Qprt (Nicotinate-nucleotide pyrophosphorylase [carboxylating]) in Rattus norvegicus

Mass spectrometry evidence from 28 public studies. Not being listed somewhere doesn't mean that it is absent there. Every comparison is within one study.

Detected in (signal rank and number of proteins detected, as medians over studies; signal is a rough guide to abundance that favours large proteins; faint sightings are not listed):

  lung [rank 760 of 5100 (1 study)]
  liver [rank 690 of 3300 (12 studies, middle half 570 to 910)]
  kidney [rank 800 of 4000 (6 studies, 400 to 1700)]
  primary hepatocytes [rank 620 of 2200 (1 study)]
  cochlea [rank 760 of 2000 (1 study)]
  urine [rank 870 of 1900 (1 study)]
  oligodendrocyte precursor cells [rank 1200 of 3400 (1 study)]
  kidney tubules [rank 1800 of 5900 (1 study)]
  testis [rank 1900 of 5600 (1 study)]
  heart primordium [rank 2800 of 7200 (1 study)]
  neurointermediate lobe of pituitary [rank 2800 of 7400 (2 studies, 2600 to 3100)]
  spinal cord [rank 3000 of 6200 (3 studies, 1800 to 3200)]
  primitive heart tube [rank 3300 of 7100 (1 study)]
  glomerulus [rank 4000 of 6200 (1 study)]
  hippocampus [rank 5600 of 8500 (2 studies, 5300 to 6000)]

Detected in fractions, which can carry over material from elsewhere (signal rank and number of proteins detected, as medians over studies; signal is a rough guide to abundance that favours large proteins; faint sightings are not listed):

  liver, microsomes [rank 1400 of 5400 (1 study)]

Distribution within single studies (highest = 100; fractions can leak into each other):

  liver 100, kidney 77

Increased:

  liver of rats; ZSF1 obese HFpEF vs WKY control: 1.7-fold (n=5)
  neonatal rat ventricular myocytes in culture; Tbx18 transduction vs GFP transduction: 2.1-fold (n=5)

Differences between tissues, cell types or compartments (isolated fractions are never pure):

  Rattus norvegicus; brain vs liver: quantified only in liver (n=3)
  Rattus norvegicus; kidney vs lung: 3.5-fold higher (n=8, technical repeats)
  Rattus norvegicus; tubules vs glomeruli, after ex vivo perifusion: 5.2-fold higher (n=3)
  Rattus norvegicus; liver vs brain: 6.8-fold higher (n=8, technical repeats)
  Rattus norvegicus; testis vs liver, both fresh frozen: quantified only in liver frozen (n=4)
  Rattus norvegicus; testis vs kidney: 2.6-fold lower (n=4)
  Rattus norvegicus; testis vs liver: quantified only in liver (n=3)